Title: FN1, Fibronectin in Homo sapiens (entries 1 to 285 of 1425)

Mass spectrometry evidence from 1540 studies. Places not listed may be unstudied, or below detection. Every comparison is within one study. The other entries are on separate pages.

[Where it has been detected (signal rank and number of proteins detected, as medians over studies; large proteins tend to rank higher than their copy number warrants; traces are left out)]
- lentoid bodies | #3 of 8700 (1 study)
- Tig120 fibroblasts | #2 of 3500 (1 study)
- valve interstitial cells | #3 of 7600 (1 study)
- 3D bone model | #3 of 3300 (1 study)
- NP/inner annulus fibrosus | #2 of 990 (1 study)
- pancreatic tumor stroma | #3 of 1900 (1 study)
- nucleus pulposus | #2 of 450 (2 studies, 1 to 2)
- intervertebral disc | #2 of 750 (2 studies, 1 to 3)
- HFFF2 cells | #6 of 6700 (1 study)
- TIG-3 cells | #6 of 6700 (1 study)
- fibroblasts (Homo sapiens with Murine respirovirus) | #7 of 7300 (1 study)
- amniotic fluid cells | #4 of 1800 (3 studies, 3 to 120)
- inner annulus fibrosus | #3 of 970 (1 study)
- fibroblasts (Homo sapiens with Human betaherpesvirus 5) | #8 of 6900 (1 study)
- proximal tubular epithelial cells | #8 of 6400 (1 study)
- articular cartilage deep zone | #1 of 99 (1 study)
- bone marrow-derived mesenchymal stromal cells | #3 of 650 (1 study)
- pancreatic tumor | #8 of 5100 (4 studies, 6 to 16)
- blood outgrowth endothelial cells | #12 of 8300 (1 study)
- pleura | #10 of 5500 (1 study)
- SW1710 cells | #7 of 2500 (1 study)
- HFF-1 cells (Homo sapiens with Human betaherpesvirus 5) | #10 of 5100 (1 study)
- osteoblasts | #12 of 7100 (1 study)
- HFFF-TERT fibroblasts (Homo sapiens with Human betaherpesvirus 5) | #13 of 7000 (2 studies, 5 to 21)
- liver endothelial cells | #16 of 8400 (1 study)
- articular cartilage superficial zone | #2 of 120 (1 study)
- articular cartilage middle zone | #2 of 110 (1 study)
- C-28/I2 cells | #12 of 3800 (1 study)
- iPSC-derived endothelial cells | #16 of 6700 (1 study)
- fibroblasts | #15 of 5700 (6 studies, 7 to 190)
- WI-38 cells | #10 of 2500 (1 study)
- Ewing sarcoma xenograft tumors (Homo sapiens with Mus musculus) | #15 of 5600 (1 study)
- myospheres | #10 of 2500 (1 study)
- embryoid bodies | #14 of 4700 (1 study)
- coronary artery smooth muscle cells | #12 of 3600 (2 studies, 3 to 22)
- endothelial colony forming cells | #20 of 8300 (1 study)
- HFFF-TERT fibroblasts (Homo sapiens with Vaccinia virus) | #19 of 6900 (2 studies, 6 to 32)
- coronary artery | #7 of 880 (1 study)
- hepatic stellate cells | #19 of 6400 (1 study)
- astrocytes (Homo sapiens with Human immunodeficiency virus 1 with Severe acute respiratory syndrome coronavirus 2) | #18 of 5600 (1 study)
- HFFF-TERT fibroblasts | #20 of 6900 (2 studies, 6 to 35)
- medulla-derived Silk-Ovarioids | #6 of 580 (1 study)
- cortex-derived Silk-Ovarioids | #6 of 580 (1 study)
- astrocytes (Homo sapiens with Severe acute respiratory syndrome coronavirus 2) | #19 of 5600 (1 study)
- outer annulus fibrosus | #10 of 1500 (1 study)
- cartilage chondrocytes | #15 of 3100 (1 study)
- kidney tubular epithelial cells | #26 of 9200 (1 study)
- ovarian carcinoma | #20 of 4400 (1 study)
- fibroblastic foci | #14 of 2000 (2 studies, 11 to 16)
- mesangial cells | #26 of 6800 (1 study)
- cartilage | #8 of 620 (1 study)
- metastatic pancreatic ductal adenocarcinoma tumor | #28 of 7000 (1 study)
- BJ-5ta cells | #27 of 6400 (1 study)
- liver spheroids | #20 of 3700 (2 studies, 5 to 36)
- cardiac endothelial cells | #31 of 8400 (1 study)
- iPSC-derived astrocytes | #28 of 6900 (3 studies, 24 to 190)
- liver sinusoidal endothelial cells | #28 of 6800 (1 study)
- HFFF-TERT fibroblasts (Homo sapiens with human cytomegalovirus) | #26 of 5800 (1 study)
- cardiac fibroblasts | #20 of 3200 (2 studies, 3 to 36)
- renal proximal tubular epithelial cells (Homo sapiens with BK polyomavirus) | #32 of 7500 (1 study)
- epithelium overlying fibroblastic foci | #19 of 2500 (1 study)
- dental pulp stem cells | #25 of 4400 (1 study)
- synovial membrane | #32 of 7000 (1 study)
- amnion | #18 of 2100 (1 study)
- thyroid gland | #25 of 4000 (3 studies, 9 to 88)
- articular cartilage | #10 of 630 (3 studies, 3 to 33)
- pancreatic stroma | #18 of 2000 (1 study)
- umbilical artery | #9 of 500 (1 study)
- 1BR3-hTERT cells | #35 of 7400 (1 study)
- renal proximal tubular epithelial cells | #38 of 7500 (1 study)
- thoracic aorta | #37 of 6800 (1 study)
- bone marrow mesenchymal stromal cells | #32 of 4800 (2 studies, 9 to 54)
- hESC-derived organoids | #39 of 7200 (1 study)
- arterial media | #12 of 670 (1 study)
- DKFZ-BT40 cells | #36 of 5600 (1 study)
- AC16 cells (Homo sapiens with Severe acute respiratory syndrome coronavirus 2) | #32 of 4400 (1 study)
- glomerulus | #20 of 1600 (6 studies, 13 to 41)
- metastatic tumor | #23 of 2100 (1 study)
- iPSC-derived cardiac cells | #43 of 6800 (1 study)
- craniopharyngioma | #32 of 3600 (1 study)
- bone marrow mesenchymal stem cells | #34 of 4000 (3 studies, 11 to 370)
- HCA2 fibroblasts | #24 of 2000 (1 study)
- placenta barrier model | #46 of 7000 (1 study)
- palmar fascia | #7 of 160 (1 study)
- fibroblasts (Homo sapiens with human cytomegalovirus) | #45 of 6600 (1 study)
- carotid atherosclerotic plaque | #30 of 3000 (2 studies, 27 to 34)
- SGBS preadipocytes | #29 of 2600 (1 study)
- choroid plexus organoids | #49 of 6300 (1 study)
- intervertebral disc (Homo sapiens with Mycobacterium tuberculosis) | #23 of 1400 (1 study)
- pericytes (Homo sapiens with Human immunodeficiency virus 1 with Severe acute respiratory syndrome coronavirus 2) | #50 of 6500 (1 study)
- DKFZ-BT66 cells | #47 of 5700 (1 study)
- pancreatic cancer cells | #40 of 4000 (1 study)
- SCC13 cells | #42 of 4400 (1 study)
- exhaled breath condensate (Homo sapiens with Mycobacterium tuberculosis) | #10 of 240 (1 study)
- pericytes (Homo sapiens with Severe acute respiratory syndrome coronavirus 2) | #53 of 6500 (1 study)
- lung tumor | #46 of 4700 (5 studies, 19 to 110)
- oral squamous cell carcinoma tissue | #28 of 1700 (1 study)
- ovarian tumor | #59 of 7300 (3 studies, 8 to 550)
- wound fluid | #19 of 750 (1 study)
- pancreatic neuroendocrine neoplasm | #59 of 7000 (1 study)
- liver metastasis | #61 of 7000 (1 study)
- lung endothelial cells | #72 of 8500 (1 study)
- pericytes | #63 of 6500 (1 study)
- carotid artery | #28 of 1200 (2 studies, 27 to 28)
- femoral artery | #48 of 3600 (1 study)
- HUVEC | #62 of 6000 (7 studies, 25 to 430)
- breast tumor | #46 of 3200 (9 studies, middle half 27 to 110)
- medulloblastoma tumor | #76 of 8300 (1 study)
- N/TERT-1 keratinocytes | #70 of 6900 (1 study)
- mesenchymal stem cells | #60 of 4800 (4 studies, 31 to 190)
- mitral valve | #38 of 1900 (2 studies, 34 to 41)
- lymph node perfusate | #34 of 1500 (1 study)
- Burkitt lymphoma tumor | #62 of 4900 (1 study)
- iPSC-derived skeletal muscle cells | #31 of 1200 (1 study)
- ECRF24 cells | #53 of 3300 (1 study)
- aortic valve | #57 of 3800 (1 study)
- pancreatic tumor epithelium | #53 of 3200 (1 study)
- cerebral thrombus | #22 of 530 (1 study)
- organotypic epidermis | #79 of 6700 (1 study)
- tumor | #78 of 6200 (1 study)
- CuFi-5 cells | #60 of 3700 (1 study)
- meibomian gland carcinoma cells | #61 of 3800 (1 study)
- IMR-90 cells | #91 of 7500 (1 study)
- brain endothelial cells | #99 of 8500 (1 study)
- skin fibroblasts | #66 of 3800 (9 studies, middle half 32 to 130)
- synovial fluid | #19 of 310 (3 studies, 15 to 34)
- head and neck squamous cell carcinoma tumor | #100 of 9200 (1 study)
- sonicate fluid | #48 of 1900 (2 studies, 6 to 89)
- annulus fibrosus | #11 of 100 (1 study)
- bronchial epithelial cells (Homo sapiens with Severe acute respiratory syndrome coronavirus 2) | #81 of 5400 (1 study)
- MRC-5 cells (Homo sapiens with Simian adenovirus Y25 with Severe acute respiratory syndrome coronavirus 2) | #86 of 5900 (1 study)
- kidney tubulointerstitium | #94 of 6800 (1 study)
- placental villi | #65 of 3200 (1 study)
- uterosacral ligament | #35 of 870 (1 study)
- exhaled breath condensate | #20 of 270 (1 study)
- bone marrow stromal stem cells | #74 of 3700 (1 study)
- hTERT RPE-1 cells | #100 of 7100 (3 studies, 59 to 430)
- foreskin fibroblasts | #67 of 3000 (3 studies, 5 to 400)
- iPSC-derived myoblasts | #94 of 5700 (1 study)
- bronchial epithelial cells (Homo sapiens with Severe acute respiratory syndrome-related coronavirus) | #92 of 5400 (1 study)
- medulloblastoma | #110 of 7700 (2 studies, 67 to 150)
- lymph node | #57 of 2000 (1 study)
- mural thrombus | #53 of 1700 (1 study)
- MRC-5 cells | #76 of 3500 (3 studies, 2 to 80)
- Ewing sarcoma cells | #110 of 7300 (1 study)
- prostate tumor xenograft | #50 of 1500 (1 study)
- sural nerve | #40 of 920 (1 study)
- glioblastoma | #70 of 2700 (6 studies, 29 to 320)
- pancreatic β-like cell spheroids | #65 of 2400 (1 study)
- myoblasts (Homo sapiens with Zika virus) | #77 of 3300 (1 study)
- left atrial appendage | #63 of 2200 (1 study)
- urinary bladder | #92 of 4600 (1 study)
- glomeruli | #48 of 1200 (4 studies, 12 to 100)
- uterine fluid | #68 of 2400 (1 study)
- infrarenal aorta | #67 of 2300 (1 study)
- dermal fibroblasts | #100 of 5300 (10 studies, middle half 11 to 220)
- seminal plasma | #30 of 460 (2 studies, 5 to 56)
- semen | #50 of 1300 (2 studies, 15 to 86)
- Huh7 cells (Homo sapiens with Severe acute respiratory syndrome coronavirus 2) | #110 of 5900 (2 studies, 20 to 200)
- iPSC-derived cardioids | #97 of 4600 (1 study)
- blood | #45 of 950 (3 studies, 41 to 300)
- cerebrospinal fluid | #38 of 680 (34 studies, middle half 21 to 66)
- bile | #66 of 2000 (2 studies, 46 to 87)
- trophectoderm stem cells | #82 of 3000 (1 study)
- brown adipocytes | #83 of 3100 (1 study)
- HFF-1 cells (Homo sapiens with Monkeypox virus) | #84 of 3000 (1 study)
- RMG-1 cells | #77 of 2500 (1 study)
- kidney endothelial cells | #140 of 8500 (1 study)
- lung | #84 of 2900 (12 studies, middle half 66 to 120)
- HFF-1 cells | #110 of 4700 (4 studies, 6 to 140)
- breast | #76 of 2300 (6 studies, 50 to 170)
- coronary artery endothelial cells | #100 of 3900 (4 studies, 44 to 350)
- trigeminal ganglion | #77 of 2300 (1 study)
- jaw bone | #22 of 190 (1 study)
- placental villi (Homo sapiens with Zika virus) | #92 of 3200 (1 study)
- lymph | #26 of 250 (1 study)
- sperm | #94 of 3300 (8 studies, middle half 54 to 210)
- cord blood plasma | #20 of 150 (1 study)
- 1411H cells | #75 of 2100 (1 study)
- aortic endothelial cells | #130 of 6100 (2 studies, 57 to 200)
- lung fibroblasts on scaffold | #33 of 390 (1 study)
- adrenal gland | #130 of 6300 (3 studies, 36 to 370)
- NCI-H1568 cells | #140 of 7200 (1 study)
- mammary gland | #52 of 950 (1 study)
- gastric tumor stroma | #68 of 1500 (1 study)
- paraganglioma | #100 of 3500 (1 study)
- abdominal aorta | #43 of 600 (1 study)
- colon | #93 of 2700 (11 studies, middle half 72 to 300)
- menstrual blood-derived mesenchymal stem cells | #64 of 1300 (1 study)
- thrombus | #76 of 1800 (2 studies, 37 to 110)
- oral squamous cell carcinoma | #120 of 4600 (1 study)
- osteosarcoma cells | #160 of 7100 (1 study)
- mature scar | #71 of 1400 (1 study)
- chorionic villi | #53 of 770 (1 study)
- bile duct | #100 of 2800 (2 studies)
- endothelial cells | #130 of 4300 (1 study)
- HCCLM3 cells | #150 of 5800 (1 study)
- vertebra bone marrow | #140 of 5400 (1 study)
- lung alveoli | #80 of 1700 (1 study)
- intracranial artery | #40 of 420 (1 study)
- BT40 cells | #130 of 4600 (1 study)
- JHOC-5 cells | #160 of 6900 (2 studies, 82 to 240)
- bone marrow stromal cells | #100 of 2800 (2 studies, 61 to 150)
- vertebra | #150 of 5700 (1 study)
- nasal mucosa | #97 of 2400 (2 studies, 72 to 120)
- skull bone marrow | #130 of 4300 (1 study)
- kidney stone | #42 of 400 (1 study)
- hepatocyte spheroids | #120 of 3200 (3 studies, 92 to 220)
- colon submucosa/wall | #120 of 3000 (1 study)
- HK-2 cells (Homo sapiens with Severe acute respiratory syndrome coronavirus 2) | #140 of 4300 (1 study)
- bronchoalveolar lavage fluid | #82 of 1400 (4 studies, 27 to 140)
- HMC3 cells | #200 of 8100 (2 studies, 51 to 350)
- peripheral nerve | #47 of 450 (1 study)
- articular chondrocytes | #140 of 4000 (2 studies, 3 to 280)
- hepatocyte-like cells | #130 of 3300 (1 study)
- NCH82 cells | #120 of 2600 (1 study)
- surgical drain fluid | #93 of 1700 (1 study)
- bronchoalveolar lavage fluid (Homo sapiens with Severe acute respiratory syndrome coronavirus 2) | #61 of 720 (1 study)
- epidermis of skin equivalent | #140 of 3700 (1 study)
- colorectal tumor | #150 of 4000 (5 studies, 23 to 290)
- subcutaneous adipose tissue | #150 of 3900 (3 studies, 100 to 330)
- astrocytes | #150 of 4000 (3 studies, 13 to 900)
- alveoli | #89 of 1400 (1 study)
- placenta | #96 of 1600 (3 studies, 47 to 940)
- spleen | #140 of 3200 (1 study)
- dermis | #120 of 2300 (3 studies, 41 to 430)
- follicular fluid | #62 of 590 (2 studies, 40 to 85)
- nasal secretions | #96 of 1400 (1 study)
- WM239A cells | #230 of 7200 (1 study)
- skull | #170 of 4200 (2 studies, 160 to 190)
- vestibular schwannoma | #62 of 530 (1 study)
- 3D intestinal model | #88 of 1100 (1 study)
- seroma fluid | #39 of 210 (1 study)
- oocytes | #120 of 1900 (1 study)
- OKF6/TERT1 cells | #180 of 4100 (1 study)
- exocrine pancreas parenchyma | #140 of 2500 (1 study)
- SK-N-SH cells (Homo sapiens with Severe acute respiratory syndrome coronavirus 2) | #190 of 4600 (1 study)
- podocytes | #140 of 2700 (2 studies, 110 to 180)
- B cells | #200 of 4900 (2 studies, 150 to 250)
- adrenal medulla | #140 of 2400 (1 study)
- colon mucosa | #180 of 3700 (4 studies, 140 to 490)
- HBLAK cells | #140 of 2400 (1 study)
- blood serum | #53 of 320 (35 studies, middle half 41 to 65)
- blood plasma | #53 of 320 (79 studies, middle half 42 to 74)
- internal thoracic artery endothelial cells | #170 of 3000 (1 study)
- urine | #82 of 730 (15 studies, middle half 70 to 92)
- lung adenocarcinoma | #210 of 4800 (2 studies, 89 to 330)
- seminal vesicle | #130 of 1800 (1 study)
- appendix | #140 of 2000 (1 study)
- epiretinal membrane | #110 of 1200 (1 study)
- skin | #140 of 2000 (15 studies, middle half 95 to 260)
- meningioma | #110 of 1100 (3 studies, 19 to 210)
- HBEC3-KT cells | #220 of 4600 (1 study)
- melanoma | #280 of 7300 (3 studies, 55 to 4400)
- platelets | #190 of 3300 (6 studies, 74 to 460)
- myoblasts | #170 of 2700 (2 studies, 72 to 270)
- gingival crevicular fluid (Homo sapiens with microbial community) | #160 of 2500 (1 study)
- drain fluid | #130 of 1500 (1 study)
- Caki-2 cells | #190 of 3300 (1 study)
- iPSC-derived midbrain progenitor cells | #280 of 6700 (1 study)
- 3D intestinal model (Homo sapiens with Entamoeba histolytica) | #120 of 1200 (1 study)
- lung microvascular endothelial cells | #240 of 4600 (1 study)
- olfactory mucosa | #200 of 3300 (1 study)
- cardiac microtissue | #210 of 3300 (1 study)
- synovial fibroblasts | #170 of 2200 (3 studies, 41 to 480)
- ACHN cells | #210 of 3400 (1 study)
- adipose-derived stem cells | #200 of 3100 (1 study)
- visceral adipose tissue | #180 of 2400 (2 studies, 140 to 220)
- adipocytes | #210 of 3000 (1 study)
- pelvis | #280 of 5400 (1 study)
- D283 Med cells | #370 of 9600 (1 study)
- glioblastoma tumor | #220 of 3100 (1 study)
- gingival crevicular fluid | #120 of 880 (1 study)
- iPSC-derived astrocytes (Homo sapiens with JC polyomavirus) | #340 of 7600 (1 study)
- skeletal muscle myotubes | #230 of 3400 (2 studies, 22 to 440)
- dermal lymphatic endothelial cells | #270 of 4600 (1 study)
- Huh7 cells (Homo sapiens with SARS coronavirus) | #320 of 6500 (1 study)
- vertebral bone marrow | #110 of 760 (1 study)
- brain microvascular endothelial cells | #280 of 4900 (5 studies, 230 to 920)
- temporal artery | #260 of 4200 (1 study)
- breast lobules | #120 of 900 (1 study)
- cardiac organoids | #300 of 5200 (2 studies, 130 to 470)
- SUM159PT cells | #310 of 5500 (5 studies, 220 to 3800)
- peritoneum | #77 of 320 (1 study)
- kidney | #230 of 2700 (8 studies, middle half 160 to 310)